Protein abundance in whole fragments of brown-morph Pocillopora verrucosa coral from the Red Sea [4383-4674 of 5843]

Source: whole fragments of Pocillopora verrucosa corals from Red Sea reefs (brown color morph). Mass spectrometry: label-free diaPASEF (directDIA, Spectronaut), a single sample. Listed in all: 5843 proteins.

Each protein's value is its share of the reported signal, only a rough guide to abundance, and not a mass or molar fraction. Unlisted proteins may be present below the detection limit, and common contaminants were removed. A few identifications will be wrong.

Rank,Id,Protein,Amount (ppm)
4383,Pver_g16181.t1,PRKCA-binding protein (Protein interacting with C kinase 1) (Protein kinase C-alpha-binding protein),29
4384,Pver_g6110.t1,Zinc finger RNA-binding protein,29
4385,Pver_g14919.t1,Oxysterol-binding protein-related protein 8 (ORP-8) (OSBP-related protein 8),29
4386,Pver_g17683.t1,,28
4387,Pver_g16168.t1,Basic phospholipase A2 beta-bungarotoxin A1 chain (Beta-BuTX A1 chain) (svPLA2) (EC 3.1.1.4) (Phosphatidylcholine 2-acylhydrolase),28
4388,Pver_g9397.t1,Nuclear cap-binding protein subunit 1 (80 kDa nuclear cap-binding protein) (CBP80) (NCBP 80 kDa subunit),28
4389,Pver_g3720.t2,Helicase SRCAP (EC 3.6.4.-) (Domino homolog 2) (Snf2-related CBP activator),28
4390,Pver_g3807.t1,Protein mono-ADP-ribosyltransferase PARP15 (EC 2.4.2.-) (ADP-ribosyltransferase diphtheria toxin-like 7) (ARTD7) (B-aggressive lymphoma protein 3) (Poly,28
4391,Pver_g25713.t1,MOB kinase activator 1B (Mob1 homolog 1A) (Mob1A) (Mob1B) (Mps one binder kinase activator-like 1A),28
4392,Pver_g2031.t2,Lysosomal acid lipase/cholesteryl ester hydrolase (Acid cholesteryl ester hydrolase) (LAL) (EC 3.1.1.13) (Cholesteryl esterase) (Lipase A) (Sterol esterase),28
4393,Pver_g15209.t3,Neurogenic locus notch homolog protein 1 (Notch 1) (xOTCH),28
4394,Pver_g3528.t1,,28
4395,Pver_g229.t1,Protein phosphatase Slingshot (EC 3.1.3.16) (EC 3.1.3.48),28
4396,Pver_g3854.t1,Leucine-rich repeat flightless-interacting protein 2 (LRR FLII-interacting protein 2),28
4397,Pver_g832.t1,Nucleoporin NDC1 (Transmembrane protein 48),28
4398,Pver_g7983.t1,"Phospholipase DDHD2 (EC 3.1.1.-) (DDHD domain-containing protein 2) (KIAA0725p) (SAM, WWE and DDHD domain-containing protein 1)",28
4399,Pver_g20223.t1,Caspase-2,28
4400,Pver_g22784.t1,Glutamine synthetase (GS) (EC 6.3.1.2) (Glutamate--ammonia ligase) (Palmitoyltransferase GLUL) (EC 2.3.1.225),28
4401,Pver_g14875.t1,Uncharacterized protein,28
4402,Pver_g17237.t1,Cadherin EGF LAG seven-pass G-type receptor 1 (Cadherin family member 9) (Flamingo homolog 2) (hFmi2),28
4403,Pver_g8052.t1,Whirlin (Autosomal recessive deafness type 31 protein),28
4404,Pver_g4423.t1,Cyclin-T2 (CycT2),28
4405,Pver_g5600.t1,Homeobox protein Nkx-2.6 (Homeobox protein NK-2 homolog F),28
4406,Pver_g13859.t1,Protein EARLY FLOWERING 5 (PtELF5),28
4407,Pver_g20107.t1,,28
4408,Pver_g1597.t1,"Endoglucanase 4 (EC 3.2.1.4) (Cellulase 4) (EG-IV) (Endo-1,4-beta-glucanase 4)",28
4409,Pver_g12021.t1,Creatinase (EC 3.5.3.3) (Creatine amidinohydrolase),28
4410,Pver_g13164.t1,Cullin-3,28
4411,Pver_g7652.t1,GRB2-associated and regulator of MAPK protein (GRB2-associated and regulator of MAPK1),28
4412,Pver_g16432.t1,EGF-like repeat and discoidin I-like domain-containing protein 3 (Developmentally-regulated endothelial cell locus 1 protein) (Integrin-binding protein DEL1),28
4413,Pver_g14318.t1,Uncharacterized protein C17orf98 homolog,28
4414,Pver_g6294.t1,Intraflagellar transport protein 81 homolog (Carnitine deficiency-associated protein expressed in ventricle 1) (CDV-1),28
4415,Pver_g1111.t1,V-SNARE coiled-coil homology domain-containing protein,28
4416,Pver_g11001.t1,Urease accessory protein UreG,28
4417,Pver_g19075.t1,Uncharacterized protein,28
4418,Pver_g9044.t1,Protein NOXP20 (Nervous system overexpressed protein 20) (Protein FAM114A1),28
4419,Pver_g3064.t1,Nuclear distribution protein nudE-like 1,28
4420,Pver_g18651.t2,Tyrosine-protein phosphatase Lar (EC 3.1.3.48) (Protein-tyrosine-phosphate phosphohydrolase) (dLAR),28
4421,Pver_g18101.t1,Transmembrane protein 33 (Protein DB83) (SHINC-3),28
4422,Pver_g19241.t1,"Homogentisate 1,2-dioxygenase (EC 1.13.11.5) (Homogentisate oxygenase) (Homogentisic acid oxidase) (Homogentisicase)",28
4423,Pver_g17500.t1,Whirlin,28
4424,Pver_g16160.t2,Protein Aster-C (GRAM domain-containing protein 1C),28
4425,Pver_g518.t2,Complement C3 (C3 and PZP-like alpha-2-macroglobulin domain-containing protein 1),28
4426,Pver_g10865.t2,"Discoidin, CUB and LCCL domain-containing protein 2 (Endothelial and smooth muscle cell-derived neuropilin-like protein)",28
4427,Pver_g2503.t1,,28
4428,Pver_g11629.t1,Ubiquitin carboxyl-terminal hydrolase 3 (EC 3.4.19.12) (Deubiquitinating enzyme 3) (Ubiquitin thioesterase 3) (Ubiquitin-specific-processing protease 3),28
4429,Pver_g7770.t1,Probable RNA-directed DNA polymerase from transposon X-element (EC 2.7.7.49) (Reverse transcriptase),28
4430,Pver_g1219.t2,Uncharacterized protein,28
4431,Pver_g18076.t1,Dedicator of cytokinesis protein 7 (Protein moonlight),28
4432,Pver_g5984.t1,Glucose-induced degradation protein 8 homolog,28
4433,Pver_g10556.t1,"Alpha-mannosidase 2x (EC 3.2.1.114) (Alpha-mannosidase IIx) (Man IIx) (Mannosidase alpha class 2A member 2) (Mannosyl-oligosaccharide 1,3-1,6-alpha-mannosidase)",28
4434,Pver_g959.t1,Protein HIRA homolog (Protein sesame) (dHIRA),28
4435,Pver_g4633.t2,Long-chain-fatty-acid--CoA ligase 6 (EC 6.2.1.3) (Arachidonate--CoA ligase) (EC 6.2.1.15) (Long-chain acyl-CoA synthetase 6) (LACS 6),28
4436,Pver_g5186.t1,Apoptotic chromatin condensation inducer in the nucleus (Acinus),28
4437,Pver_g18482.t1,PlsC domain-containing protein,28
4438,Pver_g11625.t1,PDZ domain-containing protein 2 (Activated in prostate cancer protein) (PDZ domain-containing protein 3),28
4439,Pver_g10354.t1,Receptor-interacting serine/threonine-protein kinase 1 (EC 2.7.11.1) (Cell death protein RIP) (Receptor-interacting protein 1) (RIP-1),28
4440,Pver_g11800.t1,,28
4441,Pver_g10442.t1,Uncharacterized protein,28
4442,Pver_g10429.t1,"HIG1 domain family member 2A, mitochondrial (RCF1 homolog B) (RCF1b)",28
4443,Pver_g4176.t1,Collagen-like protein 7,28
4444,Pver_g12917.t1,Flap endonuclease 1 (FEN-1) (EC 3.1.-.-) (Flap structure-specific endonuclease 1),28
4445,Pver_g8662.t1,Torsin-1A-interacting protein 1 (Lamina-associated polypeptide 1B) (LAP1B) (Lamina-associated polypeptide 1C) (LAP1C),28
4446,Pver_g8745.t1,DED domain-containing protein,28
4447,Pver_g5875.t1,Nuclear receptor-binding protein (HLS7-interacting protein kinase) (MLF1 adapter molecule),28
4448,Pver_g16416.t1,Meteorin-like protein,28
4449,Pver_g1032.t2,,28
4450,Pver_g16013.t1,Putative dsRNA binding protein,28
4451,Pver_g10450.t1,Retinoid-inducible serine carboxypeptidase (EC 3.4.16.-) (Serine carboxypeptidase 1),28
4452,Pver_g3646.t1,Tetraspanin-5 (Tspan-5),28
4453,Pver_g998.t1,Glyoxalase domain-containing protein 5,28
4454,Pver_g6799.t1,NFX1-type zinc finger-containing protein 1,28
4455,Pver_g9016.t1,Ficolin-1 (Ficolin-A) (Ficolin-alpha),28
4456,Pver_g14078.t1,RISC-loading complex subunit tarbp2,27
4457,Pver_g2547.t1,Thiosulfate sulfurtransferase (EC 2.8.1.1) (Rhodanese),27
4458,Pver_g6145.t1,Pre-mRNA-processing factor 17 (Cell division cycle 40 homolog) (EH-binding protein 3) (Ehb3) (PRP17 homolog) (hPRP17),27
4459,Pver_g12302.t1,Dual specificity protein phosphatase 13 isoform A (DUSP13A) (EC 3.1.3.16) (EC 3.1.3.48) (Muscle-restricted DSP),27
4460,Pver_g12007.t2,Ficolin-2 (Collagen/fibrinogen domain-containing protein 2) (Ficolin-B) (Ficolin-beta) (L-ficolin),27
4461,Pver_g9601.t1,,27
4462,Pver_g9259.t1,Cell wall protein PRY3 (Pathogenesis-related protein 3),27
4463,Pver_g9393.t1,Methyl-CpG-binding domain protein 1 (Methyl-CpG-binding protein MBD1),27
4464,Pver_g25842.t1,Protocadherin Fat 1 (Cadherin family member 7) (Cadherin-related tumor suppressor homolog) (Protein fat homolog),27
4465,Pver_g12326.t1,"Inter alpha-trypsin inhibitor, heavy chain 4 (ITI heavy chain H4) (ITI-HC4) (Inter-alpha-inhibitor heavy chain 4)",27
4466,Pver_g2290.t1,Eukaryotic translation initiation factor 3 subunit M (eIF3m),27
4467,Pver_g1977.t1,Nicotinate phosphoribosyltransferase 2 (EC 6.3.4.21),27
4468,Pver_g3128.t1,Beta-adrenergic receptor kinase 2 (Beta-ARK-2) (EC 2.7.11.15) (G-protein-coupled receptor kinase 3),27
4469,Pver_g2205.t1,Leukocyte elastase inhibitor (LEI) (Serpin B1),27
4470,Pver_g16091.t2,CUB and sushi domain-containing protein 3 (CUB and sushi multiple domains protein 3),27
4471,Pver_g10859.t1,,27
4472,Pver_g1851.t2,"Type II inositol 1,4,5-trisphosphate 5-phosphatase (EC 3.1.3.36) (Inositol polyphosphate-5-phosphatase B) (Phosphoinositide 5-phosphatase) (5PTase)",27
4473,Pver_g17808.t1,"High affinity cGMP-specific 3',5'-cyclic phosphodiesterase 9A (EC 3.1.4.35)",27
4474,Pver_g10750.t1_g10752.t1,Uncharacterized protein,27
4475,Pver_g1656.t1,Rap1 GTPase-GDP dissociation stimulator 1 (Exchange factor smgGDS) (SMG GDS protein) (SMG P21 stimulatory GDP/GTP exchange protein),27
4476,Pver_g952.t1,Protein PRY1 (Pathogenesis-related protein 1),27
4477,Pver_g23116.t1,NFX1-type zinc finger-containing protein 1,27
4478,Pver_g23187.t2,CUB and peptidase domain-containing protein 2,27
4479,Pver_g4569.t1,Long-chain fatty acid transport protein 4 (FATP-4) (Fatty acid transport protein 4) (EC 6.2.1.-) (Solute carrier family 27 member 4),27
4480,Pver_g16315.t1,Protein kinase C delta type (EC 2.7.11.13) (nPKC-delta),27
4481,Pver_g3460.t2,Mitofusin-2 (EC 3.6.5.-) (Hypertension-related protein 1) (Mitochondrial assembly regulatory factor) (HSG protein) (Transmembrane GTPase MFN2),27
4482,Pver_g15850.t1,Protein ELYS (Embryonic large molecule derived from yolk sac) (Protein MEL-28) (Putative AT-hook-containing transcription factor 1),27
4483,Pver_g5386.t2,E3 SUMO-protein ligase CBX4 (EC 2.3.2.-) (Chromobox protein homolog 4) (E3 SUMO-protein transferase CBX4) (Polycomb 2 homolog) (Pc2) (mPc2),27
4484,Pver_g10708.t1,Stonustoxin subunit beta (SNTX subunit beta) (DELTA-synanceitoxin-Sh1b) (DELTA-SYTX-Sh1b) (Trachynilysin subunit beta) (TLY subunit beta),27
4485,Pver_g9375.t1,General receptor for phosphoinositides 1-associated scaffold protein (GRP1-associated scaffold protein),27
4486,Pver_g13932.t1,Golgi SNAP receptor complex member 2 (27 kDa Golgi SNARE protein) (Membrin),27
4487,Pver_g14082.t1,N-acetylglucosamine-1-phosphotransferase subunit gamma (GlcNAc-1-phosphotransferase subunit gamma) (UDP-N-acetylglucosamine-1-phosphotransferase subunit gamma),27
4488,Pver_g1344.t1,Dipeptidyl peptidase 3 (EC 3.4.14.4) (Dipeptidyl aminopeptidase III) (Dipeptidyl arylamidase III) (Dipeptidyl peptidase III) (DPP III),27
4489,Pver_g2915.t1,"Dynein intermediate chain 2, ciliary",27
4490,Pver_g5019.t1,Intraflagellar transport protein 52 homolog (Protein NGD5),27
4491,Pver_g448.t2,WASH complex subunit 3 (Coiled-coil domain-containing protein 53),27
4492,Pver_g720.t1,,27
4493,Pver_g1877.t2,24-hydroxycholesterol 7-alpha-hydroxylase (EC 1.14.14.26) (Cytochrome P450 39A1) (hCYP39A1) (Oxysterol 7-alpha-hydroxylase),27
4494,Pver_g9712.t1,,27
4495,Pver_g1256.t1,Very low-density lipoprotein receptor (VLDL receptor) (VLDL-R),27
4496,Pver_g1088.t1,"Endoglucanase 1 (EC 3.2.1.4) (Cellulase 1) (Endo-1,4-beta-glucanase 1)",27
4497,Pver_g2364.t1,Uncharacterized protein,27
4498,Pver_g10005.t1,Short-chain collagen C4,27
4499,Pver_g13821.t1,EF-hand calcium-binding domain-containing protein 6 (DJ-1-binding protein) (DJBP),27
4500,Pver_g12637.t1,"Beta-1,4-N-acetylgalactosaminyltransferase 3",27
4501,Pver_g17540.t1,Tyrosine kinase receptor Cad96Ca (EC 2.7.10.1) (Cadherin-96Ca) (Tyrosine kinase receptor HD-14),27
4502,Pver_g13395.t1,,27
4503,Pver_g18670.t2,Protein polybromo-1,27
4504,Pver_g14592.t1,Tight junction-associated protein 1 (Protein incorporated later into tight junctions) (Tight junction protein 4),27
4505,Pver_g9878.t1,Coiled-coil domain-containing protein 47,27
4506,Pver_g8807.t1,Probable disease resistance protein At1g59620 (CW9),27
4507,Pver_g13001.t2,Mitogen-activated protein kinase kinase kinase NPK1 (EC 2.7.11.25) (Nicotiana protein kinase 1),27
4508,Pver_novel_model_470_5de57afd,Gamma-glutamylcyclotransferase (EC 4.3.2.9),27
4509,Pver_g1640.t1,26S proteasome non-ATPase regulatory subunit 11 (26S proteasome regulatory subunit RPN6),27
4510,Pver_g10286.t1,Outer dynein arm protein 1 (Docking complex component 2),27
4511,Pver_g9516.t1,Uncharacterized protein,27
4512,Pver_g16716.t1,Uncharacterized protein,27
4513,Pver_g5831.t1,Uncharacterized protein,27
4514,Pver_g5356.t1,Probable signal peptidase complex subunit 2 (EC 3.4.-.-) (Microsomal signal peptidase 25 kDa subunit) (SPase 25 kDa subunit),27
4515,Pver_g4539.t1,Serine protease HTRA1 (EC 3.4.21.-) (High-temperature requirement A serine peptidase 1) (Serine protease 11),27
4516,Pver_g19035.t2,Kinesin-like protein KIF13B (Kinesin-like protein GAKIN),26
4517,Pver_g15223.t1,Neuroblast differentiation-associated protein AHNAK (Desmoyokin),26
4518,Pver_g20612.t1,"Alpha-(1,3)-fucosyltransferase 11 (EC 2.4.1.-) (Fucosyltransferase XI) (Fuc-TXI) (FucT-XI) (Galactoside 3-L-fucosyltransferase 11) (Fucosyltransferase 11)",26
4519,Pver_g1670.t2,,26
4520,Pver_g5372.t1,Probable endochitinase (EC 3.2.1.14),26
4521,Pver_g4376.t1,Serine/threonine-protein kinase Nek8 (EC 2.7.11.1) (Never in mitosis A-related kinase 8) (NimA-related protein kinase 8),26
4522,Pver_g26116.t1,"Beta-1,4-N-acetylgalactosaminyltransferase 3",26
4523,Pver_g6635.t1,Myotrophin,26
4524,Pver_g1625.t1,T-cell immunomodulatory protein (Protein TIP) (Integrin-alpha FG-GAP repeat-containing protein 1) (Linkin),26
4525,Pver_g12772.t1,Pleckstrin homology domain-containing family G member 1,26
4526,Pver_g13643.t1,,26
4527,Pver_g25911.t1,Fibulin-2 (FIBL-2),26
4528,Pver_g13153.t1,Ras GTPase-activating protein 1 (GAP) (GTPase-activating protein) (RasGAP) (Ras p21 protein activator) (p120GAP),26
4529,Pver_g16570.t2,GATOR complex protein MIOS,26
4530,Pver_g10850.t1,Sodium- and chloride-dependent GABA transporter 3 (GAT-3) (Solute carrier family 6 member 11),26
4531,Pver_g3092.t1,Zinc finger protein 726,26
4532,Pver_g7402.t1,Sorting nexin-8,26
4533,Pver_g3786.t2,Nuclear pore complex protein Nup214 (214 kDa nucleoporin) (Nucleoporin Nup214),26
4534,Pver_g2310.t1,U4/U6.U5 tri-snRNP-associated protein 1 (Hypoxia-associated factor) (Squamous cell carcinoma antigen recognized by T-cells 1) (SART-1) (mSART-1),26
4535,Pver_g6563.t1,SUMO-activating enzyme subunit 1 (SUMO-activating enzyme E1 N subunit) (Ubiquitin-like 1-activating enzyme E1A),26
4536,Pver_g6665.t1,"Neuroligin-4, Y-linked (Neuroligin Y)",26
4537,Pver_g3760.t1,Probable ATP-dependent RNA helicase DDX56 (EC 3.6.4.13) (ATP-dependent 61 kDa nucleolar RNA helicase) (DEAD box protein 21) (DEAD box protein 56),26
4538,Pver_g9777.t1,"Cysteine--tRNA ligase, cytoplasmic (EC 6.1.1.16) (Cysteinyl-tRNA synthetase) (CysRS)",26
4539,Pver_g13000.t1,Low-density lipoprotein receptor-related protein 6 (LRP-6),26
4540,Pver_g11846.t1,"Sushi, von Willebrand factor type A, EGF and pentraxin domain-containing protein 1",26
4541,Pver_g18964.t1,Adenylyltransferase and sulfurtransferase MOCS3 (Molybdenum cofactor synthesis protein 3),26
4542,Pver_g1672.t1,Heat shock 70 kDa protein 12B,26
4543,Pver_g11713.t1,BRICHOS domain-containing protein,26
4544,Pver_g15168.t1,Junctophilin-1 (JP-1) (Junctophilin type 1),26
4545,Pver_g12232.t2,COP9 signalosome complex subunit 1 (SGN1) (Signalosome subunit 1) (G protein pathway suppressor 1) (GPS-1) (JAB1-containing signalosome subunit 1),26
4546,Pver_g4570.t1,Long-chain fatty acid transport protein 4 (FATP-4) (Fatty acid transport protein 4) (EC 6.2.1.-) (Solute carrier family 27 member 4),26
4547,Pver_g2752.t1,DmX-like protein 1 (X-like 1 protein),26
4548,Pver_g2459.t1,Uncharacterized protein,26
4549,Pver_g1545.t1,Eukaryotic translation initiation factor 3 subunit K (eIF3k) (eIF-3 p25),26
4550,Pver_g594.t1,Peptidase M20 domain-containing protein 2 (Aminoacylase-1-like protein 2),26
4551,Pver_g16621.t2,,26
4552,Pver_g1970.t1,E3 SUMO-protein ligase RanBP2 (EC 2.3.2.-) (Ran-binding protein 2) (RanBP2),26
4553,Pver_g7431.t1,Dual serine/threonine and tyrosine protein kinase (EC 2.7.12.1) (Dusty protein kinase) (Dusty PK) (Receptor-interacting serine/threonine-protein kinase 5),26
4554,Pver_g15937.t1,Uncharacterized protein,26
4555,Pver_g9954.t1,Regucalcin (RC) (Gluconolactonase) (GNL) (EC 3.1.1.17) (Senescence marker protein 30) (SMP-30) (xSMP-30),26
4556,Pver_g6226.t1,GPN-loop GTPase 1 (EC 3.6.5.-) (MBD2-interacting protein) (MBDin) (XPA-binding protein 1),26
4557,Pver_g15697.t1,"Dynein assembly factor 1, axonemal homolog",26
4558,Pver_g5755.t2,Methyltransferase-like protein 27 (Williams-Beuren syndrome chromosomal region 27 protein),26
4559,Pver_g6736.t1,Collagen triple helix repeat-containing protein 1,26
4560,Pver_g7092.t1,O-acyltransferase like protein (Protein oacyl),26
4561,Pver_g20952.t1,Guanylate-binding protein 6,26
4562,Pver_g2842.t1,PNT domain-containing protein,26
4563,Pver_g9746.t1,Uncharacterized oxidoreductase MAP_3007 (EC 1.-.-.-),26
4564,Pver_g6662.t1,Tetraspanin-31 (Tspan-31),26
4565,Pver_g6073.t1,Chromodomain-helicase-DNA-binding protein 5 (CHD-5) (EC 3.6.4.12) (ATP-dependent helicase CHD5),26
4566,Pver_g18607.t1,Testis-expressed protein 9 (Testis-specifically expressed protein 1) (Tsec-1),26
4567,Pver_g26324.t1,Probable serine/threonine-protein kinase drkD (EC 2.7.11.1) (Receptor-like kinase D),26
4568,Pver_g7927.t1,G-protein-signaling modulator 2 (Pins homolog),26
4569,Pver_g13417.t1,TBC1 domain family member 14 (Spermatogenesis-related factor 2) (SRF-2) (Up-regulated in nephrectomized rat kidney #2),26
4570,Pver_g443.t1,Fibrinogen C domain-containing protein 1,26
4571,Pver_g15805.t2,Serine/threonine-protein phosphatase 4 regulatory subunit 4,26
4572,Pver_g11040.t1,Protein PAT1 homolog 1 (PAT1-like protein 1) (Protein PAT1 homolog b) (Pat1b),26
4573,Pver_g23233.t1,Protein diaphanous homolog 2 (Diaphanous-related formin-2) (DRF2),26
4574,Pver_g16528.t1,Serine/threonine-protein kinase PAK 5 (EC 2.7.11.1) (p21-activated kinase 5) (PAK-5) (p21-activated kinase 7) (PAK-7),26
4575,Pver_g2841.t1,Protein unc-79 homolog,26
4576,Pver_g17216.t1,Retrovirus-related Pol polyprotein from transposon opus,26
4577,Pver_g26152.t1,Uncharacterized protein,26
4578,Pver_g10170.t1,,26
4579,Pver_g7152.t1,Uncharacterized protein,26
4580,Pver_g7521.t1,Putative leucine-rich repeat-containing protein DDB_G0290503,26
4581,Pver_g19020.t1,G-protein-signaling modulator 2 (Pins homolog),26
4582,Pver_g2868.t1,Probable protein BRICK1-B,26
4583,Pver_g9535.t1,,25
4584,Pver_g20166.t1,Hemicentin-1 (Fibulin-6) (FIBL-6),25
4585,Pver_g12492.t1,Hemicentin-1 (Fibulin-6) (FIBL-6),25
4586,Pver_g15227.t1,N-terminal kinase-like protein (SCY1-like protein 1),25
4587,Pver_g1615.t1,Eukaryotic translation initiation factor 6 (eIF-6) (B4 integrin interactor) (CAB) (p27(BBP)),25
4588,Pver_g24421.t1,Tyrosine-specific transport protein (Tyrosine permease),25
4589,Pver_g12338.t1,,25
4590,Pver_g6741.t1,Predicted protein,25
4591,Pver_split_gene_g408-g408.t1-m18,Uncharacterized protein,25
4592,Pver_g1674.t1,Serine/threonine-protein phosphatase 4 regulatory subunit 2,25
4593,Pver_g12864.t1,Pyridoxal-dependent decarboxylase domain-containing protein 1 (EC 4.1.1.-),25
4594,Pver_g8167.t1,"Alpha-(1,3)-fucosyltransferase 11 (EC 2.4.1.-) (Fucosyltransferase XI) (Fuc-TXI) (FucT-XI) (Galactoside 3-L-fucosyltransferase 11) (Fucosyltransferase 11)",25
4595,Pver_g6678.t2,,25
4596,Pver_g1834.t1,Uncharacterized protein,25
4597,Pver_g356.t1,Proto-oncogene c-Fos (Cellular oncogene fos),25
4598,Pver_g15823.t1,Uncharacterized protein,25
4599,Pver_g9119.t1,Heat shock 70 kDa protein 12A,25
4600,Pver_g4687.t1,cAMP-dependent protein kinase catalytic subunit 3 (EC 2.7.11.1) (Protein kinase DC2),25
4601,Pver_g8297.t1,Fibroblast growth factor receptor 3 (FGFR-3) (EC 2.7.10.1),25
4602,Pver_g10719.t1,G-protein-signaling modulator 2 (Mosaic protein LGN),25
4603,Pver_g349.t1,Golgi-associated plant pathogenesis-related protein 1 (GAPR-1) (Golgi-associated PR-1 protein) (Glioma pathogenesis-related protein 2) (GliPR 2),25
4604,Pver_g2574.t1,Early endosome antigen 1 (Endosome-associated protein p162) (Zinc finger FYVE domain-containing protein 2),25
4605,Pver_g5271.t1,L-asparaginase (EC 3.5.1.1) (DiAsp) (L-asparagine amidohydrolase),25
4606,Pver_g3676.t1,WD repeat-containing protein 54,25
4607,Pver_g19219.t1,Aggrecan core protein (Cartilage-specific proteoglycan core protein) (CSPCP),25
4608,Pver_g4549.t1,Metabotropic glutamate receptor 4 (mGluR4),25
4609,Pver_g11462.t1,Solute carrier family 12 member 2 (Basolateral Na-K-Cl symporter) (Bumetanide-sensitive sodium-(potassium)-chloride cotransporter 2),25
4610,Pver_g2820.t2,Exopolysaccharide phosphotransferase SCO6023 (EC 2.7.-.-) (Stealth protein SCO6023),25
4611,Pver_g6311.t1,,25
4612,Pver_g4063.t1,Transformer-2 protein homolog alpha (TRA-2 alpha) (TRA2-alpha) (Transformer-2 protein homolog A),25
4613,Pver_g5004.t2,,25
4614,Pver_g4647.t1,Predicted protein,25
4615,Pver_g2373.t1,Deleted in malignant brain tumors 1 protein (Glycoprotein 340) (Gp-340) (Hensin) (Salivary agglutinin) (SAG) (Surfactant pulmonary-associated D-binding protein),25
4616,Pver_g9624.t1,DENN domain-containing protein 10 (Protein FAM45) (Protein FAM45A),25
4617,Pver_g10023.t1,U6 snRNA-associated Sm-like protein LSm8,25
4618,Pver_g1460.t1,,25
4619,Pver_g9388.t1,uncharacterized protein LOC106158078 isoform X2 (uncharacterized protein LOC106161946 isoform X3),25
4620,Pver_g3702.t1,Syntaxin-1B (Synaptocanalin I) (Syntaxin-1B2),25
4621,Pver_g19382.t1,Centrosomal protein of 89 kDa (Cep89) (Coiled-coil domain-containing protein 123),25
4622,Pver_g26466.t1,Anoctamin-8 (Transmembrane protein 16H),25
4623,Pver_g9111.t1,ATP-dependent RNA helicase A (EC 3.6.4.13) (DEAH box protein 9) (Nuclear DNA helicase II) (NDH II),25
4624,Pver_g17421.t1,Serine/threonine-protein phosphatase 6 regulatory subunit 3 (SAPS domain family member 3),25
4625,Pver_g14836.t1,Synaptic functional regulator FMR1 (Fragile X mental retardation protein 1 homolog A) (FMRP-A) (Protein FMR-1-A) (xFMR1-A),25
4626,Pver_g11542.t1,,25
4627,Pver_g3183.t2,Vascular endothelial growth factor receptor 2,25
4628,Pver_g2398.t1,"Dynein heavy chain 5, axonemal (Axonemal beta dynein heavy chain 5) (Ciliary dynein heavy chain 5)",25
4629,Pver_g26285.t1,"Unconventional myosin-Va (Dilute myosin heavy chain, non-muscle)",25
4630,Pver_g2533.t1,Neurogenic locus notch homolog protein 1 (Notch 1) (xOTCH),25
4631,Pver_g8580.t2,E3 ubiquitin-protein ligase RNF25 (EC 2.3.2.27) (RING finger protein 25) (RING finger protein AO7) (RING-type E3 ubiquitin transferase RNF25),25
4632,Pver_g15367.t1,Endonuclease domain-containing 1 protein,25
4633,Pver_g13319.t1,Uncharacterized protein,25
4634,Pver_g25612.t2,Protein FAM151A,25
4635,Pver_g5673.t2,Peroxidasin homolog (EC 1.11.1.7),25
4636,Pver_g10191.t1,Uncharacterized protein,25
4637,Pver_g2829.t2,,25
4638,Pver_g1949.t1,Importin-5 (Imp5) (Importin subunit beta-3) (Karyopherin beta-3) (Ran-binding protein 5) (RanBP5),25
4639,Pver_g11511.t1,,25
4640,Pver_g2755.t2,KxDL motif-containing protein 1,25
4641,Pver_g884.t1,DNA repair protein XRCC1 (X-ray repair cross-complementing protein 1),25
4642,Pver_g7995.t1,Paired box protein Pax-7,25
4643,Pver_g9663.t1,Dedicator of cytokinesis protein 3 (Modifier of cell adhesion) (Presenilin-binding protein) (PBP),25
4644,Pver_g4235.t1,Calmodulin (CaM),25
4645,Pver_g11115.t1,Arylsulfatase I (ASI) (EC 3.1.6.-),25
4646,Pver_g2298.t1,,25
4647,Pver_g3821.t1,MAGUK p55 subfamily member 5-A (MAGUK family factor) (Nagie oko protein),25
4648,Pver_g5253.t1,"L-2-hydroxyglutarate dehydrogenase, mitochondrial (EC 1.1.99.2)",25
4649,Pver_g18148.t1,Uncharacterized protein,25
4650,Pver_g18186.t1,BRICHOS domain-containing protein,25
4651,Pver_g11281.t1,Protocadherin-like wing polarity protein stan (Protein flamingo) (Protein starry night),24
4652,Pver_g3980.t1,Tubulin gamma-1 chain (Gamma-1-tubulin),24
4653,Pver_g16546.t2,,24
4654,Pver_g16165.t1,Solute carrier family 22 member 13 (Organic cation transporter-like 3) (ORCTL-3),24
4655,Pver_g79.t1,Centrosome and spindle pole associated protein 1,24
4656,Pver_g14421.t1,Cytosolic purine 5'-nucleotidase (EC 3.1.3.5) (Cytosolic 5'-nucleotidase II) (Cytosolic IMP/GMP-specific 5'-nucleotidase),24
4657,Pver_g22795.t1,Triokinase/FMN cyclase (Bifunctional ATP-dependent dihydroxyacetone kinase/FAD-AMP lyase (cyclizing)),24
4658,Pver_g23255.t1,Serine/threonine-protein phosphatase 4 regulatory subunit 3A (SMEK homolog 1),24
4659,Pver_g7477.t1,mRNA export factor (Rae1 protein homolog) (mRNA-associated protein mrnp 41),24
4660,Pver_g18083.t1,Synergin gamma (AP1 subunit gamma-binding protein 1) (Gamma-synergin),24
4661,Pver_g317.t1,myosin-11 isoform X6,24
4662,Pver_g17554.t1,Inactive rhomboid protein 1 (iRhom1) (Epidermal growth factor receptor-related protein) (Rhomboid family member 1),24
4663,Pver_g12820.t1,uncharacterized protein LOC106159315,24
4664,Pver_g6685.t1,Dual serine/threonine and tyrosine protein kinase (EC 2.7.12.1) (Dusty protein kinase) (Dusty PK) (Receptor-interacting serine/threonine-protein kinase 5),24
4665,Pver_g6143.t1,Ectin,24
4666,Pver_g9799.t1,CD63 antigen (CD antigen CD63),24
4667,Pver_g8803.t1,Ephrin type-A receptor 4 (EC 2.7.10.1) (EPH-like kinase 8) (EK8) (hEK8) (Tyrosine-protein kinase TYRO1) (Tyrosine-protein kinase receptor SEK),24
4668,Pver_g6598.t1,Patched domain-containing protein 3 (RND-type protein RNDEu-3),24
4669,Pver_g1457.t1,,24
4670,Pver_g4602.t3,Ankyrin repeat domain-containing protein 39,24
4671,Pver_g752.t1,RAC family serine/threonine-protein kinase homolog (EC 2.7.11.1),24
4672,Pver_g574.t1,Activated RNA polymerase II transcriptional coactivator p15 (Positive cofactor 4) (PC4) (SUB1 homolog) (Single-stranded DNA-binding protein p9) (p14),24
4673,Pver_g6350.t1,Coiled-coil domain-containing protein 40 homolog (Flagellar-associated protein 172),24
4674,Pver_g3041.t1,Protein Wnt-8b,24